# Iron permease EfeU (efeU), Bacillus subtilis

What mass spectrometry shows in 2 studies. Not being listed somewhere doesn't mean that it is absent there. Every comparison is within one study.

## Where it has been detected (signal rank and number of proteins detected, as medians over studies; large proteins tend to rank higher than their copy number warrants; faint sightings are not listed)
• pellicle biofilm — no. 1200 of 2500 (1 study)
• cultured cells — no. 1300 of 2200 (1 study)

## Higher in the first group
• pellicle biofilm of Bacillus subtilis NCIB 3610; 20 h vs 8 h of biofilm growth: 1.6× (n=3)